== gstm.2, glutathione transferase, Danio rerio ==

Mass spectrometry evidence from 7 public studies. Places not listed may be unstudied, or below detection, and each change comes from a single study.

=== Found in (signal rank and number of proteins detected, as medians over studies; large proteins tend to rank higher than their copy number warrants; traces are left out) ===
heart; #150 of 1200 (1 study)
liver; #440 of 5200 (1 study)
gastrointestinal tract; #410 of 1700 (1 study)
eye; #1000 of 2700 (1 study)
atrium; #2700 of 5300 (1 study)
sperm; #2800 of 4700 (1 study)
ventricle; #3300 of 5000 (1 study)
PAC2 cells; #4200 of 6400 (1 study)